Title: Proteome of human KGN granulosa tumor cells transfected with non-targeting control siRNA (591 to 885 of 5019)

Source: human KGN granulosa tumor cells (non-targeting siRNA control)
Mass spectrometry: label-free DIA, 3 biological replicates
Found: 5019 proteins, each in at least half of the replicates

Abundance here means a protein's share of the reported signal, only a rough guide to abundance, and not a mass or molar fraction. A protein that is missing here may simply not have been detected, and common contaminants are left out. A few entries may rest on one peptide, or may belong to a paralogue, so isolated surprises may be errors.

ECHS1 – Enoyl-CoA hydratase, mitochondrial [P30084]  0.026%
TARS1 – Threonine--tRNA ligase 1, cytoplasmic [P26639]  0.026%
UBE2I – SUMO-conjugating enzyme UBC9 [P63279]  0.026%
GLIPR2 – Golgi-associated plant pathogenesis-related protein 1 [Q9H4G4]  0.026%
EIF6 – Eukaryotic translation initiation factor 6 [P56537]  0.026%
GNS – N-acetylglucosamine-6-sulfatase [P15586]  0.026%
ALDH7A1 – Alpha-aminoadipic semialdehyde dehydrogenase [P49419]  0.026%
PDHA1 – Pyruvate dehydrogenase E1 component subunit alpha, somatic form, mitochondrial [P08559]  0.026%
NEDD8 – Ubiquitin-like protein NEDD8 [Q15843]  0.026%
TXNDC17 – Thioredoxin domain-containing protein 17 [Q9BRA2]  0.026%
TMEM43 – Transmembrane protein 43 [Q9BTV4]  0.026%
SRP9 – Signal recognition particle 9 kDa protein [P49458]  0.026%
DHCR7 – 7-dehydrocholesterol reductase [Q9UBM7]  0.026%
EIF4A2 – Eukaryotic initiation factor 4A-II [Q14240]  0.026%
EIF5 – Eukaryotic translation initiation factor 5 [P55010]  0.026%
ATP5PB – ATP synthase peripheral stalk subunit b, mitochondrial [P24539]  0.026%
CD47 – Leukocyte surface antigen CD47 [Q08722]  0.026%
GLUD1 – Glutamate dehydrogenase 1, mitochondrial [P00367]  0.026%
PLP2 – Proteolipid protein 2 [Q04941]  0.026%
CARHSP1 – Calcium-regulated heat-stable protein 1 [Q9Y2V2]  0.026%
TPD52L2 – Tumor protein D54 [O43399]  0.026%
SEC16A – Protein transport protein Sec16A [O15027]  0.026%
PSMA4 – Proteasome subunit alpha type-4 [P25789]  0.025%
ATP5MF – ATP synthase F(0) complex subunit f, mitochondrial [P56134]  0.025%
SEPTIN9 – Septin-9 [Q9UHD8]  0.025%
NANS – N-acetylneuraminate-9-phosphate synthase [Q9NR45]  0.025%
APRT – Adenine phosphoribosyltransferase [P07741]  0.025%
EHD1 – EH domain-containing protein 1 [Q9H4M9]  0.025%
PDAP1 – 28 kDa heat- and acid-stable phosphoprotein [Q13442]  0.025%
ARPC3 – Actin-related protein 2/3 complex subunit 3 [O15145]  0.025%
PFKP – ATP-dependent 6-phosphofructokinase, platelet type [Q01813]  0.025%
BAX – Apoptosis regulator BAX [Q07812]  0.025%
RPL35A – Large ribosomal subunit protein eL33 [P18077]  0.025%
CSE1L – Exportin-2 [P55060]  0.025%
LIMS1 – LIM and senescent cell antigen-like-containing domain protein 1 [P48059]  0.025%
HMGA1 – High mobility group protein HMG-I/HMG-Y [P17096]  0.025%
CNN2 – Calponin-2 [Q99439]  0.024%
SLC3A2 – Amino acid transporter heavy chain SLC3A2 [P08195]  0.024%
TAPT1 – Transmembrane anterior posterior transformation protein 1 homolog [Q6NXT6]  0.024%
ATP2B4 – Plasma membrane calcium-transporting ATPase 4 [P23634]  0.024%
ANP32B – Acidic leucine-rich nuclear phosphoprotein 32 family member B [Q92688]  0.024%
ESD – S-formylglutathione hydrolase [P10768]  0.024%
HDLBP – Vigilin [Q00341]  0.024%
ATP1B3 – Sodium/potassium-transporting ATPase subunit beta-3 [P54709]  0.024%
NMT1 – Glycylpeptide N-tetradecanoyltransferase 1 [P30419]  0.024%
ATP5F1C – ATP synthase F(1) complex subunit gamma, mitochondrial [P36542]  0.024%
PSME2 – Proteasome activator complex subunit 2 [Q9UL46]  0.024%
FKBP3 – Peptidyl-prolyl cis-trans isomerase FKBP3 [Q00688]  0.024%
EIF3G – Eukaryotic translation initiation factor 3 subunit G [O75821]  0.024%
RARS1 – Arginine--tRNA ligase, cytoplasmic [P54136]  0.024%
MATR3 – Matrin-3 [P43243]  0.024%
RPL34 – Large ribosomal subunit protein eL34 [P49207]  0.024%
MAPK1 – Mitogen-activated protein kinase 1 [P28482]  0.024%
CAPN1 – Calpain-1 catalytic subunit [P07384]  0.024%
EIF1 – Eukaryotic translation initiation factor 1 [P41567]  0.024%
GDI1 – Rab GDP dissociation inhibitor alpha [P31150]  0.024%
CTSA – Lysosomal protective protein [P10619]  0.024%
CTNNB1 – Catenin beta-1 [P35222]  0.024%
ETFB – Electron transfer flavoprotein subunit beta [P38117]  0.024%
U2AF2 – Splicing factor U2AF 65 kDa subunit [P26368]  0.024%
SEPTIN11 – Septin-11 [Q9NVA2]  0.024%
EIF2S3 – Eukaryotic translation initiation factor 2 subunit 3 [P41091]  0.023%
RBBP7 – Histone-binding protein RBBP7 [Q16576]  0.023%
ALYREF – THO complex subunit 4 [Q86V81]  0.023%
PNP – Purine nucleoside phosphorylase [P00491]  0.023%
EIF4G1 – Eukaryotic translation initiation factor 4 gamma 1 [Q04637]  0.023%
COPA – Coatomer subunit alpha [P53621]  0.023%
HP1BP3 – Heterochromatin protein 1-binding protein 3 [Q5SSJ5]  0.023%
DNAJB11 – DnaJ homolog subfamily B member 11 [Q9UBS4]  0.023%
TFG – Protein TFG [Q92734]  0.023%
IMMT – MICOS complex subunit MIC60 [Q16891]  0.023%
PCYOX1 – Prenylcysteine oxidase 1 [Q9UHG3]  0.023%
DHCR24 – Delta(24)-sterol reductase [Q15392]  0.023%
ADH5 – Alcohol dehydrogenase class-3 [P11766]  0.023%
PDCD6IP – Programmed cell death 6-interacting protein [Q8WUM4]  0.023%
HNRNPL – Heterogeneous nuclear ribonucleoprotein L [P14866]  0.023%
RBMX – RNA-binding motif protein, X chromosome [P38159]  0.023%
MARS1 – Methionine--tRNA ligase, cytoplasmic [P56192]  0.023%
CMPK1 – UMP-CMP kinase [P30085]  0.022%
UBE2D3 – Ubiquitin-conjugating enzyme E2 D3 [P61077]  0.022%
EIF2S1 – Eukaryotic translation initiation factor 2 subunit 1 [P05198]  0.022%
EPRS1 – Bifunctional glutamate/proline--tRNA ligase [P07814]  0.022%
HIBADH – 3-hydroxyisobutyrate dehydrogenase, mitochondrial [P31937]  0.022%
ITGAV – Integrin alpha-V [P06756]  0.022%
RDX – Radixin [P35241]  0.022%
RPS15 – Small ribosomal subunit protein uS19 [P62841]  0.022%
SEC13 – Protein SEC13 homolog [P55735]  0.022%
BLVRB – Flavin reductase (NADPH) [P30043]  0.022%
KHDRBS1 – KH domain-containing, RNA-binding, signal transduction-associated protein 1 [Q07666]  0.022%
TMX3 – Protein disulfide-isomerase TMX3 [Q96JJ7]  0.022%
NUDT5 – ADP-sugar pyrophosphatase [Q9UKK9]  0.022%
COL1A2 – Collagen alpha-2(I) chain [P08123]  0.022%
TES – Testin [Q9UGI8]  0.022%
LGALS3BP – Galectin-3-binding protein [Q08380]  0.022%
EIF3F – Eukaryotic translation initiation factor 3 subunit F [O00303]  0.022%
MYO1C – Unconventional myosin-Ic [O00159]  0.022%
SRM – Spermidine synthase [P19623]  0.022%
EIF3J – Eukaryotic translation initiation factor 3 subunit J [O75822]  0.022%
RPL30 – Large ribosomal subunit protein eL30 [P62888]  0.022%
RALA – Ras-related protein Ral-A [P11233]  0.022%
ATP5MG – ATP synthase F(0) complex subunit g, mitochondrial [O75964]  0.022%
IFIT3 – Interferon-induced protein with tetratricopeptide repeats 3 [O14879]  0.022%
LMAN2 – Vesicular integral-membrane protein VIP36 [Q12907]  0.022%
ELOC – Elongin-C [Q15369]  0.022%
ARL3 – ADP-ribosylation factor-like protein 3 [P36405]  0.022%
RNPEP – Aminopeptidase B [Q9H4A4]  0.021%
NNMT – Nicotinamide N-methyltransferase [P40261]  0.021%
AHSA1 – Activator of 90 kDa heat shock protein ATPase homolog 1 [O95433]  0.021%
HSD17B10 – 3-hydroxyacyl-CoA dehydrogenase type-2 [Q99714]  0.021%
ACTBL2 – Beta-actin-like protein 2 [Q562R1]  0.021%
LAMTOR1 – Ragulator complex protein LAMTOR1 [Q6IAA8]  0.021%
NNT – NAD(P) transhydrogenase, mitochondrial [Q13423]  0.021%
ERGIC1 – Endoplasmic reticulum-Golgi intermediate compartment protein 1 [Q969X5]  0.021%
USP5 – Ubiquitin carboxyl-terminal hydrolase 5 [P45974]  0.021%
AK1 – Adenylate kinase isoenzyme 1 [P00568]  0.021%
SSR4 – Translocon-associated protein subunit delta [P51571]  0.021%
ILK – Scaffold protein ILK [Q13418]  0.021%
EIF2S2 – Eukaryotic translation initiation factor 2 subunit 2 [P20042]  0.021%
EMD – Emerin [P50402]  0.021%
SKP1 – S-phase kinase-associated protein 1 [P63208]  0.021%
TPP1 – Tripeptidyl-peptidase 1 [O14773]  0.021%
DDOST – Dolichyl-diphosphooligosaccharide--protein glycosyltransferase 48 kDa subunit [P39656]  0.021%
CTNND1 – Catenin delta-1 [O60716]  0.021%
ATP2A2 – Sarcoplasmic/endoplasmic reticulum calcium ATPase 2 [P16615]  0.021%
SNX6 – Sorting nexin-6 [Q9UNH7]  0.021%
ACADVL – Very long-chain specific acyl-CoA dehydrogenase, mitochondrial [P49748]  0.021%
PPP1CA – Serine/threonine-protein phosphatase PP1-alpha catalytic subunit [P62136]  0.021%
SAR1A – Small COPII coat GTPase SAR1A [Q9NR31]  0.021%
OLA1 – Obg-like ATPase 1 [Q9NTK5]  0.021%
PGK2 – Phosphoglycerate kinase 2 [P07205]  0.021%
HADHA – Trifunctional enzyme subunit alpha, mitochondrial [P40939]  0.021%
PAK2 – Serine/threonine-protein kinase PAK 2 [Q13177]  0.021%
HSPH1 – Heat shock protein 105 kDa [Q92598]  0.021%
AHCY – Adenosylhomocysteinase [P23526]  0.021%
HSPA4 – Heat shock 70 kDa protein 4 [P34932]  0.02%
REXO2 – Oligoribonuclease, mitochondrial [Q9Y3B8]  0.02%
CORO1B – Coronin-1B [Q9BR76]  0.02%
BLVRA – Biliverdin reductase A [P53004]  0.02%
RSU1 – Ras suppressor protein 1 [Q15404]  0.02%
MMP14 – Matrix metalloproteinase-14 [P50281]  0.02%
SOD2 – Superoxide dismutase [Mn], mitochondrial [P04179]  0.02%
UBQLN1 – Ubiquilin-1 [Q9UMX0]  0.02%
GLRX – Glutaredoxin-1 [P35754]  0.02%
ETFA – Electron transfer flavoprotein subunit alpha, mitochondrial [P13804]  0.02%
CPPED1 – Serine/threonine-protein phosphatase CPPED1 [Q9BRF8]  0.02%
PSMD2 – 26S proteasome non-ATPase regulatory subunit 2 [Q13200]  0.02%
COPB2 – Coatomer subunit beta' [P35606]  0.02%
PRKDC – DNA-dependent protein kinase catalytic subunit [P78527]  0.02%
TWF2 – Twinfilin-2 [Q6IBS0]  0.02%
RAB9A – Ras-related protein Rab-9A [P51151]  0.02%
HNRNPH3 – Heterogeneous nuclear ribonucleoprotein H3 [P31942]  0.02%
MGST1 – Microsomal glutathione S-transferase 1 [P10620]  0.02%
EIF3C – Eukaryotic translation initiation factor 3 subunit C [Q99613]  0.02%
DDX5 – Probable ATP-dependent RNA helicase DDX5 [P17844]  0.02%
COX7A2 – Cytochrome c oxidase subunit 7A2, mitochondrial [P14406]  0.02%
GPX1 – Glutathione peroxidase 1 [P07203]  0.02%
PSMD1 – 26S proteasome non-ATPase regulatory subunit 1 [Q99460]  0.02%
SUMF2 – Inactive C-alpha-formylglycine-generating enzyme 2 [Q8NBJ7]  0.02%
OTUB1 – Ubiquitin thioesterase OTUB1 [Q96FW1]  0.02%
LSM3 – U6 snRNA-associated Sm-like protein LSm3 [P62310]  0.02%
IMPDH2 – Inosine-5'-monophosphate dehydrogenase 2 [P12268]  0.02%
LARS1 – Leucine--tRNA ligase, cytoplasmic [Q9P2J5]  0.02%
SURF4 – Surfeit locus protein 4 [O15260]  0.02%
MGST3 – Glutathione S-transferase 3, mitochondrial [O14880]  0.02%
DYNC1I2 – Cytoplasmic dynein 1 intermediate chain 2 [Q13409]  0.02%
TAX1BP3 – Tax1-binding protein 3 [O14907]  0.02%
TXNL1 – Thioredoxin-like protein 1 [O43396]  0.02%
SEC22B – Vesicle-trafficking protein SEC22b [O75396]  0.02%
TECR – Very-long-chain enoyl-CoA reductase [Q9NZ01]  0.02%
FUBP1 – Far upstream element-binding protein 1 [Q96AE4]  0.02%
ERLIN2 – Erlin-2 [O94905]  0.02%
P3H1 – Prolyl 3-hydroxylase 1 [Q32P28]  0.02%
AK2 – Adenylate kinase 2, mitochondrial [P54819]  0.02%
HNRNPR – Heterogeneous nuclear ribonucleoprotein R [O43390]  0.019%
AK3 – GTP:AMP phosphotransferase AK3, mitochondrial [Q9UIJ7]  0.019%
DNAJA1 – DnaJ homolog subfamily A member 1 [P31689]  0.019%
GBA1 – Lysosomal acid glucosylceramidase [P04062]  0.019%
GNG5B – Guanine nucleotide-binding protein G(I)/G(S)/G(O) subunit gamma-5B [A0A804HLA8]  0.019%
SLC25A3 – Solute carrier family 25 member 3 [Q00325]  0.019%
PSMB2 – Proteasome subunit beta type-2 [P49721]  0.019%
GLOD4 – Glyoxalase domain-containing protein 4 [Q9HC38]  0.019%
DARS1 – Aspartate--tRNA ligase, cytoplasmic [P14868]  0.019%
GRHPR – Glyoxylate reductase/hydroxypyruvate reductase [Q9UBQ7]  0.019%
PSMA2 – Proteasome subunit alpha type-2 [P25787]  0.019%
GPX8 – Probable glutathione peroxidase 8 [Q8TED1]  0.019%
TRIM28 – Transcription intermediary factor 1-beta [Q13263]  0.019%
TMA7B – Translation machinery-associated protein 7B [A0A024R1R8]  0.019%
ACAT1 – Acetyl-CoA acetyltransferase, mitochondrial [P24752]  0.019%
APMAP – Adipocyte plasma membrane-associated protein [Q9HDC9]  0.019%
CBX3 – Chromobox protein homolog 3 [Q13185]  0.019%
ESYT2 – Extended synaptotagmin-2 [A0FGR8]  0.019%
SEPTIN10 – Septin-10 [Q9P0V9]  0.019%
ALCAM – CD166 antigen [Q13740]  0.019%
TMPO – Lamina-associated polypeptide 2, isoform alpha [P42166]  0.019%
PLOD2 – Procollagen-lysine,2-oxoglutarate 5-dioxygenase 2 [O00469]  0.019%
MSMO1 – Methylsterol monooxygenase 1 [Q15800]  0.019%
PRKACA – cAMP-dependent protein kinase catalytic subunit alpha [P17612]  0.019%
TMOD3 – Tropomodulin-3 [Q9NYL9]  0.018%
SLK – STE20-like serine/threonine-protein kinase [Q9H2G2]  0.018%
BTF3L4 – Transcription factor BTF3 homolog 4 [Q96K17]  0.018%
EDIL3 – EGF-like repeat and discoidin I-like domain-containing protein 3 [O43854]  0.018%
AKR1C1 – Aldo-keto reductase family 1 member C1 [Q04828]  0.018%
CD99 – CD99 antigen [P14209]  0.018%
PCNA – Proliferating cell nuclear antigen [P12004]  0.018%
ARHGEF2 – Rho guanine nucleotide exchange factor 2 [Q92974]  0.018%
ABLIM3 – Actin-binding LIM protein 3 [O94929]  0.018%
SLC25A6 – ADP/ATP translocase 3 [P12236]  0.018%
EPS8L2 – Epidermal growth factor receptor kinase substrate 8-like protein 2 [Q9H6S3]  0.018%
ATP5MJ – ATP synthase F(0) complex subunit j, mitochondrial [P56378]  0.018%
EIF3M – Eukaryotic translation initiation factor 3 subunit M [Q7L2H7]  0.018%
HEBP1 – Heme-binding protein 1 [Q9NRV9]  0.018%
FBLIM1 – Filamin-binding LIM protein 1 [Q8WUP2]  0.018%
CNDP2 – Cytosolic non-specific dipeptidase [Q96KP4]  0.018%
CYCS – Cytochrome c [P99999]  0.018%
PSMC6 – 26S proteasome regulatory subunit 10B [P62333]  0.018%
COPE – Coatomer subunit epsilon [O14579]  0.018%
ELAVL1 – ELAV-like protein 1 [Q15717]  0.018%
ARPC5 – Actin-related protein 2/3 complex subunit 5 [O15511]  0.018%
TAF15 – TATA-binding protein-associated factor 2N [Q92804]  0.018%
TNKS1BP1 – 182 kDa tankyrase-1-binding protein [Q9C0C2]  0.018%
HEXB – Beta-hexosaminidase subunit beta [P07686]  0.018%
USP9X – Ubiquitin carboxyl-terminal hydrolase 9X [Q93008]  0.018%
PFDN2 – Prefoldin subunit 2 [Q9UHV9]  0.018%
KIF5B – Kinesin-1 heavy chain [P33176]  0.018%
ITPA – Inosine triphosphate pyrophosphatase [Q9BY32]  0.018%
CAPRIN1 – Caprin-1 [Q14444]  0.018%
DLD – Dihydrolipoyl dehydrogenase, mitochondrial [P09622]  0.018%
H1-0 – Histone H1.0 [P07305]  0.018%
LTA4H – Leukotriene A-4 hydrolase [P09960]  0.018%
LSS – Lanosterol synthase [P48449]  0.018%
ASPH – Aspartyl/asparaginyl beta-hydroxylase [Q12797]  0.018%
USO1 – General vesicular transport factor p115 [O60763]  0.018%
CTBP1 – C-terminal-binding protein 1 [Q13363]  0.018%
UBE2H – Ubiquitin-conjugating enzyme E2 H [P62256]  0.018%
PON2 – Serum paraoxonase/arylesterase 2 [Q15165]  0.018%
PSMB3 – Proteasome subunit beta type-3 [P49720]  0.018%
CAMK2D – Calcium/calmodulin-dependent protein kinase type II subunit delta [Q13557]  0.017%
GSTM3 – Glutathione S-transferase Mu 3 [P21266]  0.017%
PYCR1 – Pyrroline-5-carboxylate reductase 1, mitochondrial [P32322]  0.017%
GET3 – ATPase GET3 [O43681]  0.017%
STT3A – Dolichyl-diphosphooligosaccharide--protein glycosyltransferase subunit STT3A [P46977]  0.017%
KPNA1 – Importin subunit alpha-5 [P52294]  0.017%
UBE2V2 – Ubiquitin-conjugating enzyme E2 variant 2 [Q15819]  0.017%
VPS26A – Vacuolar protein sorting-associated protein 26A [O75436]  0.017%
PSMB6 – Proteasome subunit beta type-6 [P28072]  0.017%
DDAH1 – N(G),N(G)-dimethylarginine dimethylaminohydrolase 1 [O94760]  0.017%
GSPT2 – Eukaryotic peptide chain release factor GTP-binding subunit ERF3B [Q8IYD1]  0.017%
TXNDC12 – Thioredoxin domain-containing protein 12 [O95881]  0.017%
STOML2 – Stomatin-like protein 2, mitochondrial [Q9UJZ1]  0.017%
SLC25A4 – ADP/ATP translocase 1 [P12235]  0.017%
PLEKHA5 – Pleckstrin homology domain-containing family A member 5 [Q9HAU0]  0.017%
VARS1 – Valine--tRNA ligase [P26640]  0.017%
KTN1 – Kinectin [Q86UP2]  0.017%
LRBA – Lipopolysaccharide-responsive and beige-like anchor protein [P50851]  0.017%
SEC24D – Protein transport protein Sec24D [O94855]  0.017%
NPC2 – NPC intracellular cholesterol transporter 2 [P61916]  0.017%
EIF3E – Eukaryotic translation initiation factor 3 subunit E [P60228]  0.017%
RRAS2 – Ras-related protein R-Ras2 [P62070]  0.017%
DDX6 – Probable ATP-dependent RNA helicase DDX6 [P26196]  0.017%
EIF3I – Eukaryotic translation initiation factor 3 subunit I [Q13347]  0.017%
YBX3 – Y-box-binding protein 3 [P16989]  0.017%
PSMD12 – 26S proteasome non-ATPase regulatory subunit 12 [O00232]  0.017%
HSD17B12 – Very-long-chain 3-oxoacyl-CoA reductase [Q53GQ0]  0.017%
MCFD2 – Multiple coagulation factor deficiency protein 2 [Q8NI22]  0.017%
CTNNA1 – Catenin alpha-1 [P35221]  0.017%
EIF3K – Eukaryotic translation initiation factor 3 subunit K [Q9UBQ5]  0.017%
SUCLG1 – Succinate--CoA ligase [ADP/GDP-forming] subunit alpha, mitochondrial [P53597]  0.017%
PSMD11 – 26S proteasome non-ATPase regulatory subunit 11 [O00231]  0.017%
EBP – 3-beta-hydroxysteroid-Delta(8),Delta(7)-isomerase [Q15125]  0.017%
EIF1AY – Eukaryotic translation initiation factor 1A, Y-chromosomal [O14602]  0.017%
PSMD6 – 26S proteasome non-ATPase regulatory subunit 6 [Q15008]  0.017%
IFIT1 – Antiviral innate immune response effector IFIT1 [P09914]  0.016%
NDUFA4 – Cytochrome c oxidase subunit NDUFA4 [O00483]  0.016%
IPO7 – Importin-7 [O95373]  0.016%
CARS1 – Cysteine--tRNA ligase, cytoplasmic [P49589]  0.016%
RUVBL1 – RuvB-like 1 [Q9Y265]  0.016%
SNRPD3 – Small nuclear ribonucleoprotein Sm D3 [P62318]  0.016%
EIF3A – Eukaryotic translation initiation factor 3 subunit A [Q14152]  0.016%
PSMD4 – 26S proteasome non-ATPase regulatory subunit 4 [P55036]  0.016%
GSPT1 – Eukaryotic peptide chain release factor GTP-binding subunit ERF3A [P15170]  0.016%
MTDH – Protein LYRIC [Q86UE4]  0.016%
IDI1 – Isopentenyl-diphosphate Delta-isomerase 1 [Q13907]  0.016%
HNRNPUL2 – Heterogeneous nuclear ribonucleoprotein U-like protein 2 [Q1KMD3]  0.016%
RBX1 – E3 ubiquitin-protein ligase RBX1 [P62877]  0.016%
PDHB – Pyruvate dehydrogenase E1 component subunit beta, mitochondrial [P11177]  0.016%
XPO1 – Exportin-1 [O14980]  0.016%
COPG1 – Coatomer subunit gamma-1 [Q9Y678]  0.016%
BSG – Basigin [P35613]  0.016%
PSMC5 – 26S proteasome regulatory subunit 8 [P62195]  0.016%
LAMTOR5 – Ragulator complex protein LAMTOR5 [O43504]  0.016%
LMNB1 – Lamin-B1 [P20700]  0.016%
ACSL4 – Long-chain-fatty-acid--CoA ligase 4 [O60488]  0.016%
CNPY2 – Protein canopy homolog 2 [Q9Y2B0]  0.016%
PLEKHO2 – Pleckstrin homology domain-containing family O member 2 [Q8TD55]  0.016%
RRAS – Ras-related protein R-Ras [P10301]  0.016%